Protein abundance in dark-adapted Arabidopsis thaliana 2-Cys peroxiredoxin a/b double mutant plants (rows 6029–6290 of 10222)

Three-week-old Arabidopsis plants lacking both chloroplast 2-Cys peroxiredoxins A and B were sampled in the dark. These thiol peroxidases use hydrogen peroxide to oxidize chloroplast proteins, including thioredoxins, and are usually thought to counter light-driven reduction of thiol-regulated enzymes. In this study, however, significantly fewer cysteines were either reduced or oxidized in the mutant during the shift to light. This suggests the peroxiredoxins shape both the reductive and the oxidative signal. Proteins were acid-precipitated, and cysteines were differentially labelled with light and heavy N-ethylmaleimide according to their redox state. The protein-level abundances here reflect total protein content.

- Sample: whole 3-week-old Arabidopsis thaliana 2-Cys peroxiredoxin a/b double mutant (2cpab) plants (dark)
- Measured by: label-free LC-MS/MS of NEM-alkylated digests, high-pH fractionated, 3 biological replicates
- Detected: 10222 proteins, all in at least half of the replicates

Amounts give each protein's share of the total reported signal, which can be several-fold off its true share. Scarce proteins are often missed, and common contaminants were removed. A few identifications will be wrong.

| rank | gene | description | amount (ppm) |
| --- | --- | --- | --- |
| 6029 | FH6 | Formin-like protein 6 | 11 |
| 6030 | At2g04865 | Protein MAIN-LIKE 2 | 11 |
| 6031 | LSF1 | Phosphoglucan phosphatase LSF1, chloroplastic | 11 |
| 6032 | At4g27530 | At4g27530 | 11 |
| 6033 | PRXIIC | Peroxiredoxin-2C | 11 |
| 6034 | HB5 | Homeobox-leucine zipper protein | 11 |
| 6035 | B'GAMMA | Serine/threonine protein phosphatase 2A 59 kDa regulatory subunit B' gamma isoform | 11 |
| 6036 | At5g64680 | Mediator-associated protein 2 | 11 |
| 6037 | COX6B-1 | Cytochrome c oxidase subunit 6b-1 | 11 |
| 6038 | At5g14440 | Surfeit locus protein 2 (SURF2) | 11 |
| 6039 | MIJ24.9 | 39S ribosomal protein | 11 |
| 6040 | PHR1 | Protein PHOSPHATE STARVATION RESPONSE 1 | 11 |
| 6041 | MJM18.3 | 2-oxoglutarate (2OG) and Fe(II)-dependent oxygenase superfamily protein | 11 |
| 6042 | At2g17033 | Pentatricopeptide (PPR) repeat-containing protein | 11 |
| 6043 | SRF8 | STRUBBELIG-receptor family 8 | 11 |
| 6044 | RAF20 | RAF-like serine/threonine-protein kinase 20 | 11 |
| 6045 | PRA1D | PRA1 family protein D | 11 |
| 6046 | At3g29240 | AT3g29240/MXO21_9 | 11 |
| 6047 | PETJ | Cytochrome c6, chloroplastic | 11 |
| 6048 | At1g68780 | At1g68780 | 11 |
| 6049 | At1g01970 | Pentatricopeptide repeat-containing protein At1g01970 | 11 |
| 6050 | At4g09200 | At4g09200 | 11 |
| 6051 | At1g06840 | Probable LRR receptor-like serine/threonine-protein kinase At1g06840 | 11 |
| 6052 | At1g17850 | Rhodanese/Cell cycle control phosphatase superfamily protein | 11 |
| 6053 | At2g17350 | At2g17350 | 11 |
| 6054 | At1g68650 | GDT1-like protein 5 | 11 |
| 6055 | CDKF-1 | Cyclin-dependent kinase F-1 | 11 |
| 6056 | NUP85 | Nuclear pore complex protein NUP85 | 11 |
| 6057 | At5g49110 | Fanconi anemia group I-like protein | 11 |
| 6058 | LFR | Armadillo repeat-containing protein LFR | 11 |
| 6059 | AAE15 | Long-chain-fatty-acid--[acyl-carrier-protein] ligase AEE15, chloroplastic | 11 |
| 6060 | ATOBGM | Probable GTP-binding protein OBGM, mitochondrial | 11 |
| 6061 | GSTF3 | Glutathione S-transferase F3 | 11 |
| 6062 | TON2 | Probable serine/threonine-protein phosphatase 2A regulatory subunit B'' subunit TON2 | 11 |
| 6063 | At5g10770 | Aspartyl protease family protein At5g10770 | 11 |
| 6064 | PAI3 | phosphoribosylanthranilate isomerase | 11 |
| 6065 | At5g04550 | AT5g04550/T32M21_140 | 11 |
| 6066 | T8B10_80 | At3g60420 | 11 |
| 6067 | TAO1 | ADP-ribosyl cyclase/cyclic ADP-ribose hydrolase | 11 |
| 6068 | At3g01850 | Ribulose-phosphate 3-epimerase | 11 |
| 6069 | STT3B | Dolichyl-diphosphooligosaccharide--protein glycosyltransferase subunit STT3B | 11 |
| 6070 | MRL7 | Thioredoxin-like fold domain-containing protein MRL7, chloroplastic | 11 |
| 6071 | LECRKS1 | L-type lectin-domain containing receptor kinase S.1 | 11 |
| 6072 | At4g09150 | T-complex protein 11 | 11 |
| 6073 | RPL27A | Large ribosomal subunit protein eL27z | 11 |
| 6074 | At1g64385 | At1g64385 | 11 |
| 6075 | LIMYB | L10-interacting MYB domain-containing protein | 11 |
| 6076 | At5g13770 | Pentatricopeptide repeat-containing protein At5g13770, chloroplastic | 11 |
| 6077 | NIFU3 | NifU-like protein 3, chloroplastic | 11 |
| 6078 | AP1M2 | AP-1 complex subunit mu-2 | 11 |
| 6079 | At3g60360 | Probable U3 small nucleolar RNA-associated protein 11 | 11 |
| 6080 | MZN1.18 | HSP20-like chaperones superfamily protein | 11 |
| 6081 | At4g15630 | CASP-like protein 1E1 | 11 |
| 6082 | SSL11 | Protein STRICTOSIDINE SYNTHASE-LIKE 11 | 11 |
| 6083 | At1g55530 | RING-type E3 ubiquitin transferase | 11 |
| 6084 | DRT101 | Phosphoacetylglucosamine mutase | 11 |
| 6085 | XI-A | Myosin-7 | 11 |
| 6086 | AAO | L-ascorbate oxidase | 11 |
| 6087 | CCME | Cytochrome c-type biogenesis protein CcmE homolog, mitochondrial | 11 |
| 6088 | REP | Rab escort protein 1 | 11 |
| 6089 | PAE8 | Pectin acetylesterase | 11 |
| 6090 | HMGB1 | High mobility group B protein 1 | 11 |
| 6091 | PUX13 | Plant UBX domain-containing protein 13 | 11 |
| 6092 | At3g48410 | Alpha/beta-Hydrolases superfamily protein | 11 |
| 6093 | At1g23170 | Transmembrane protein | 11 |
| 6094 | F26O13.150 | AT3g51510/F26O13_150 | 11 |
| 6095 | At1g50140 | P-loop containing nucleoside triphosphate hydrolases superfamily protein | 11 |
| 6096 | PURU2 | Formyltetrahydrofolate deformylase 2, mitochondrial | 11 |
| 6097 | At1g69070 | Nucleolar-like protein | 11 |
| 6098 | At5g58300 | Probable inactive receptor kinase At5g58300 | 11 |
| 6099 | GLO3 | Peroxisomal (S)-2-hydroxyacid oxidase GLO3 | 11 |
| 6100 | At2g31240 | Putative kinesin light chain | 11 |
| 6101 | At2g02150 | Putative pentatricopeptide repeat-containing protein At2g02150 | 11 |
| 6102 | HDC1 | Zinc finger CCCH domain protein | 11 |
| 6103 | PAS2 | Very-long-chain (3R)-3-hydroxyacyl-CoA dehydratase | 11 |
| 6104 | ndhD | NAD(P)H-quinone oxidoreductase chain 4, chloroplastic | 11 |
| 6105 | At5g32450 | Putative RRM-containing protein | 11 |
| 6106 | MAM3 | Methylthioalkylmalate synthase 3, chloroplastic | 11 |
| 6107 | VPS2.3 | Vacuolar protein sorting-associated protein 2 homolog 3 | 11 |
| 6108 | LSM6A | Sm-like protein LSM6A | 11 |
| 6109 | EMB3135 | Harpin-induced protein | 11 |
| 6110 | F-ATMBP | Myrosinase-binding protein 2 | 11 |
| 6111 | CM2 | Chorismate mutase 2 | 11 |
| 6112 | ENGB-3 | AT5G58370 protein | 11 |
| 6113 | AAH | Allantoate deiminase | 11 |
| 6114 | At3g61520 | Pentatricopeptide repeat-containing protein At3g61520, mitochondrial | 11 |
| 6115 | RER2 | Protein RETICULATA-RELATED 2, chloroplastic | 11 |
| 6116 | At5g41870 | At5g41870 | 11 |
| 6117 | SPY | protein O-GlcNAc transferase | 11 |
| 6118 | ACT | Agmatine coumaroyltransferase | 11 |
| 6119 | At1g09900 | Pentatricopeptide repeat-containing protein At1g09900 | 11 |
| 6120 | CRL1 | NAD(P)-binding Rossmann-fold superfamily protein | 11 |
| 6121 | At1g13990 | Plant/protein | 11 |
| 6122 | At2g04520 | Eukaryotic translation initiation factor 4C | 11 |
| 6123 | UKL1 | Uridine/cytidine kinase UKL1, chloroplastic | 11 |
| 6124 | NRPB10 | DNA-directed RNA polymerases II, IV and V subunit 10 | 11 |
| 6125 | At2g43240 | Phosphoribosylformylglycinamidine synthase | 11 |
| 6126 | TBL41 | Protein trichome birefringence-like 41 | 11 |
| 6127 | MED26C | Probable mediator of RNA polymerase II transcription subunit 26c | 11 |
| 6128 | AT2G39420 | Alpha/beta-Hydrolases superfamily protein | 11 |
| 6129 | PRT6 | E3 ubiquitin-protein ligase PRT6 | 11 |
| 6130 | At2g26110 | At2g26110 | 11 |
| 6131 | MENG | 2-phytyl-1,4-beta-naphthoquinone methyltransferase, chloroplastic | 11 |
| 6132 | MUB1 | Membrane-anchored ubiquitin-fold protein 1 | 11 |
| 6133 | RGLG4 | E3 ubiquitin-protein ligase RGLG4 | 11 |
| 6134 | At5g08400 | Structural maintenance of chromosomes-like protein, putative (DUF3531) | 11 |
| 6135 | KIN12D | Kinesin-like protein KIN-12D | 11 |
| 6136 | At2g36480 | Pre-mRNA cleavage complex 2 Pcf11-like protein | 11 |
| 6137 | MEMB11 | Membrin-11 | 11 |
| 6138 | At1g10140 | At1g10140 | 11 |
| 6139 | TRX1 | Thioredoxin H1 | 11 |
| 6140 | TBL24 | Protein trichome birefringence-like 24 | 11 |
| 6141 | AT3G17640 | Leucine-rich repeat (LRR) family protein | 11 |
| 6142 | PWP2 | Periodic tryptophan protein 2 | 11 |
| 6143 | PIM1 | Cell differentiation, Rcd1-like protein | 11 |
| 6144 | At4g33640 | Costars family protein At4g33640 | 11 |
| 6145 | At2g20020 | CRS2-associated factor 1, chloroplastic | 11 |
| 6146 | MRG7.19 | Transcription regulator NOT2/NOT3/NOT5 family protein | 11 |
| 6147 | GLC | Acyltransferase GLAUCE | 11 |
| 6148 | HLP1 | At1g66080 | 10 |
| 6149 | PEX19-2 | Peroxisome biogenesis protein 19-2 | 10 |
| 6150 | CTF2A | FAD/NAD(P)-binding oxidoreductase family protein | 10 |
| 6151 | TBL38 | Protein trichome birefringence-like 38 | 10 |
| 6152 | AT2S1 | 2S seed storage protein 1 | 10 |
| 6153 | MJB24.4 | Thioredoxin superfamily protein | 10 |
| 6154 | ABCG34 | ABC transporter G family member 34 | 10 |
| 6155 | FKGP | Bifunctional fucokinase/GDP-fucose pyrophosphorylase | 10 |
| 6156 | At4g21890 | At4g21890 | 10 |
| 6157 | NRPB12 | DNA-directed RNA polymerases II, IV and V subunit 12 | 10 |
| 6158 | GALS1 | Galactan beta-1,4-galactosyltransferase GALS1 | 10 |
| 6159 | EMB2744 | Pentatricopeptide repeat-containing protein At5g39680 | 10 |
| 6160 | SGS3 | Protein SUPPRESSOR OF GENE SILENCING 3 | 10 |
| 6161 | SLP1 | Calcineurin-like metallo-phosphoesterase superfamily protein | 10 |
| 6162 | sks9 | Putative pectinesterase | 10 |
| 6163 | At5g14710 | Proteasome assembly chaperone-like protein | 10 |
| 6164 | RUS6 | Protein root UVB sensitive 6 | 10 |
| 6165 | DEGP9 | Protease Do-like 9 | 10 |
| 6166 | COQ3 | Ubiquinone biosynthesis O-methyltransferase, mitochondrial | 10 |
| 6167 | CPK1 | Calcium-dependent protein kinase 1 | 10 |
| 6168 | ECR1 | NEDD8-activating enzyme E1 catalytic subunit | 10 |
| 6169 | At3g27350 | Transcriptional regulator ATRX-like protein | 10 |
| 6170 | MLN51 | Protein MLN51 homolog | 10 |
| 6171 | KIC | Calcium-binding protein KIC | 10 |
| 6172 | KAI2 | Probable esterase KAI2 | 10 |
| 6173 | NDB2 | NADH:ubiquinone reductase (non-electrogenic) | 10 |
| 6174 | MYH9.9 | Splicing factor, CC1-like protein | 10 |
| 6175 | MAD1 | Mitotic spindle checkpoint protein MAD1 | 10 |
| 6176 | ABCB25 | ABC transporter B family member 25, mitochondrial | 10 |
| 6177 | VTE1 | Tocopherol cyclase, chloroplastic | 10 |
| 6178 | APS4 | ATP sulfurylase 4, chloroplastic | 10 |
| 6179 | At3g05670 | F18C1.6 protein | 10 |
| 6180 | At1g19110 | Inter-alpha-trypsin inhibitor heavy chain-like protein | 10 |
| 6181 | JOX2 | 2-oxoglutarate (2OG) and Fe(II)-dependent oxygenase superfamily protein | 10 |
| 6182 | NANA | Aspartic proteinase NANA, chloroplast | 10 |
| 6183 | At1g55265 | At1g55265 | 10 |
| 6184 | PRMT11 | Protein arginine N-methyltransferase 1.1 | 10 |
| 6185 | F3C22_60 | At3g52660 | 10 |
| 6186 | SWI3A | SWI/SNF complex subunit SWI3A | 10 |
| 6187 | At1g69210 | At1g69210/F4N2_11 | 10 |
| 6188 | NUP107 | Nuclear pore complex protein NUP107 | 10 |
| 6189 | ERABP1 | Auxin-binding protein 1 | 10 |
| 6190 | At5g09770 | At5g09770 | 10 |
| 6191 | At5g01390/T10O8_100 | DNAJ heat shock family protein | 10 |
| 6192 | At1g04970 | Putative BPI/LBP family protein At1g04970 | 10 |
| 6193 | At4g02820 | Pentatricopeptide repeat-containing protein At4g02820, mitochondrial | 10 |
| 6194 | IOS1 | LRR receptor-like serine/threonine-protein kinase IOS1 | 10 |
| 6195 | At3g63510 | tRNA-dihydrouridine synthase | 10 |
| 6196 | At2g36290 | Alpha/beta-Hydrolases superfamily protein | 10 |
| 6197 | MXC9.8 | At5g12120 | 10 |
| 6198 | At5g11340 | Acyl-CoA N-acyltransferases (NAT) superfamily protein | 10 |
| 6199 | At3g25700 | At3g25700 | 10 |
| 6200 | PDP3 | Tudor/PWWP/MBT superfamily protein | 10 |
| 6201 | F14K14.16 | F24J5.3 | 10 |
| 6202 | VPT1 | Major Facilitator Superfamily with SPX (SYG1/Pho81/XPR1) domain-containing protein | 10 |
| 6203 | XRN4 | 5'-3' exoribonuclease 4 | 10 |
| 6204 | SMXL5 | Protein SMAX1-LIKE 5 | 10 |
| 6205 | RD19C | Probable cysteine protease RD19C | 10 |
| 6206 | Lhb1B2 | Chlorophyll a-b binding protein, chloroplastic | 10 |
| 6207 | SAMTL | Mitochondrial substrate carrier family protein | 10 |
| 6208 | AT2G31410 | Coiled-coil domain-containing protein 86 | 10 |
| 6209 | At1g19690 | At1g19690 | 10 |
| 6210 | VTE6 | Protein VTE6, chloroplastic | 10 |
| 6211 | At3g48060 | BAH and TFIIS domain-containing protein | 10 |
| 6212 | ING2 | PHD finger protein ING2 | 10 |
| 6213 | FLA16 | Fasciclin-like arabinogalactan protein 16 | 10 |
| 6214 | RH42 | DEAD-box ATP-dependent RNA helicase 42 | 10 |
| 6215 | At4g24800 | S-adenosyl-L-methionine-dependent methyltransferases superfamily protein | 10 |
| 6216 | PRMT10 | Protein arginine N-methyltransferase PRMT10 | 10 |
| 6217 | SBT4.14 | Subtilisin-like protease SBT4.14 | 10 |
| 6218 | At5g10070 | 18S rRNA aminocarboxypropyltransferase | 10 |
| 6219 | At4g29440 | Regulator of Vps4 activity in the MVB pathway protein | 10 |
| 6220 | SUC1 | Sucrose transport protein SUC1 | 10 |
| 6221 | SAL3 | Probable 3'(2'),5'-bisphosphate nucleotidase 3 | 10 |
| 6222 | At3g05050 | AT3g05050/T12H1_1 | 10 |
| 6223 | AT2G34750 | RNA polymerase I specific transcription initiation factor RRN3 protein | 10 |
| 6224 | GSTF4 | glutathione transferase | 10 |
| 6225 | At3g19080 | SWIB complex BAF60b domain-containing protein | 10 |
| 6226 | At4g38760 | Nucleoporin (DUF3414) | 10 |
| 6227 | ZR3 | Zim17-type zinc finger protein | 10 |
| 6228 | CLPB4 | Chaperone protein ClpB4, mitochondrial | 10 |
| 6229 | TBL45 | TRICHOME BIREFRINGENCE-LIKE 45 | 10 |
| 6230 | CID10 | Polyadenylate-binding protein-interacting protein 10 | 10 |
| 6231 | At1g73350 | Ankyrin repeat protein | 10 |
| 6232 | At3g01800 | Ribosome-recycling factor, chloroplastic | 10 |
| 6233 | At3g11150 | 2-oxoglutarate (2OG) and Fe(II)-dependent oxygenase superfamily protein | 10 |
| 6234 | ESP4 | HEAT repeat-containing protein | 10 |
| 6235 | KNAT3 | Homeobox protein knotted-1-like 3 | 10 |
| 6236 | VPS37-1 | Vacuolar protein-sorting-associated protein 37 homolog 1 | 10 |
| 6237 | At2g10960 | BSD domain-containing protein | 10 |
| 6238 | TPST | Protein-tyrosine sulfotransferase | 10 |
| 6239 | HCC2 | Protein SCO1 homolog 2, mitochondrial | 10 |
| 6240 | HMGB13 | High mobility group B protein 13 | 10 |
| 6241 | TFL2 | Like heterochromatin protein (LHP1) | 10 |
| 6242 | CNX2 | GTP 3',8-cyclase, mitochondrial | 10 |
| 6243 | MSH12.19 | Uncharacterized protein At5g13720 | 10 |
| 6244 | At2g29930 | F-box/RNI-like superfamily protein | 10 |
| 6245 | gpmA1 | 2,3-bisphosphoglycerate-dependent phosphoglycerate mutase 1 | 10 |
| 6246 | EMB2765 | P-loop containing nucleoside triphosphate hydrolases superfamily protein | 10 |
| 6247 | CRK17 | Cysteine-rich receptor-like protein kinase 17 | 10 |
| 6248 | At1g76050 | RNA pseudouridine synthase 2, chloroplastic | 10 |
| 6249 | At1g05070 | At1g05070/T7A14_6 | 10 |
| 6250 | XLT2 | Xyloglucan galactosyltransferase XLT2 | 10 |
| 6251 | SNL5 | SIN3-like 5 | 10 |
| 6252 | At4g39470 | AT4g39470/F23K16_100 | 10 |
| 6253 | PREP2 | Presequence protease 2, chloroplastic/mitochondrial | 10 |
| 6254 | At5g57700 | BNR/Asp-box repeat family protein | 10 |
| 6255 | TCP24 | Transcription factor TCP24 | 10 |
| 6256 | IQD6 | Protein IQ-DOMAIN 6 | 10 |
| 6257 | MJB24.14 | glucose-6-phosphate 1-epimerase | 10 |
| 6258 | GT19 | Probable xyloglucan galactosyltransferase GT19 | 10 |
| 6259 | At5g67630 | RuvB-like helicase | 10 |
| 6260 | LPEAT1 | Phospholipid/glycerol acyltransferase family protein | 10 |
| 6261 | IREH1 | Probable serine/threonine protein kinase IREH1 | 10 |
| 6262 | MJG14.23 | P-loop nucleoside triphosphate hydrolase superfamily protein | 10 |
| 6263 | At4g26190 | Haloacid dehalogenase-like hydrolase (HAD) superfamily protein | 10 |
| 6264 | FC1 | Ferrochelatase-1, chloroplastic/mitochondrial | 10 |
| 6265 | SEC14 | Sec14p-like phosphatidylinositol transfer family protein | 10 |
| 6266 | At2g40780 | Nucleic acid-binding, OB-fold-like protein | 10 |
| 6267 | PYM | Partner of Y14 and mago | 10 |
| 6268 | DGD2 | Digalactosyldiacylglycerol synthase 2, chloroplastic | 10 |
| 6269 | LTP7 | Non-specific lipid-transfer protein 7 | 10 |
| 6270 | HEN2 | DExH-box ATP-dependent RNA helicase DExH10 | 10 |
| 6271 | BSL3 | Serine/threonine-protein phosphatase | 10 |
| 6272 | F17A17.13 | DGCR14-like protein | 10 |
| 6273 | SNRK22 | SNF1-related protein kinase 2.2 | 10 |
| 6274 | At2g04570 | GDSL esterase/lipase At2g04570 | 10 |
| 6275 | At1g11990 | O-fucosyltransferase family protein | 10 |
| 6276 | M3KE1 | MAP3K epsilon protein kinase 1 | 10 |
| 6277 | PMK | Phosphomevalonate kinase, peroxisomal | 10 |
| 6278 | CRK29 | Cysteine-rich receptor-like protein kinase 29 | 10 |
| 6279 | WRKY4 | Probable WRKY transcription factor 4 | 10 |
| 6280 | UGT73B1 | UDP-glycosyltransferase 73B1 | 10 |
| 6281 | SIK1 | Serine/threonine-protein kinase 1 | 10 |
| 6282 | SHL | PHD finger family protein / bromo-adjacent homology (BAH) domain-containing protein | 10 |
| 6283 | IAN13 | Immune-associated nucleotide-binding protein 13 | 10 |
| 6284 | At1g51080 | At1g51080 | 10 |
| 6285 | RPN2B | 26S proteasome non-ATPase regulatory subunit 1 homolog B | 10 |
| 6286 | ELP4 | Elongator complex protein 4 | 9.9 |
| 6287 | CENH3 | Histone H3-like centromeric protein CENH3 | 9.9 |
| 6288 | At1g12460 | Probable LRR receptor-like serine/threonine-protein kinase At1g12460 | 9.9 |
| 6289 | MYN21.7 | Transmembrane protein C9orf5 protein | 9.9 |
| 6290 | At2g44200 | At2g44200/F6E13.34 | 9.9 |